Title: Rattus norvegicus Rbm20 – RNA-binding protein 20 [E9PT37]

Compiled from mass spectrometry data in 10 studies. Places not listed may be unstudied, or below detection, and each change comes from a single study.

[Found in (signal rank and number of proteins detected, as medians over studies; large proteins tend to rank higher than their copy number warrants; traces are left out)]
- heart ventricle [no. 1000 of 2100 (1 study)]
- cardiomyocytes [no. 1900 of 5500 (1 study)]
- right atrium [no. 2200 of 5700 (1 study)]
- atrial cardiomyocytes [no. 2000 of 4400 (1 study)]
- left atrium [no. 2300 of 5600 (1 study)]
- right ventricle [no. 2400 of 5300 (1 study)]
- left ventricle [no. 2400 of 5400 (1 study)]
- heart [no. 3000 of 6400 (3 studies, 2400 to 3600)]
- primitive heart tube [no. 3100 of 7100 (1 study)]

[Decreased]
- ventricular heart tissue of 3-week-old rats; Rbm20 knockout vs wild type: quantified only in Wild type (n=8)
- neonatal rat ventricular myocytes in culture; Tbx18 transduction vs GFP transduction: 1.8-fold (n=5)

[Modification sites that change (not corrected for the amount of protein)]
- S1190 phosphorylation (E9PT37): differentiated rat L6 myotubes; hyperosmotic stress vs untreated: 2.4-fold higher (n=3)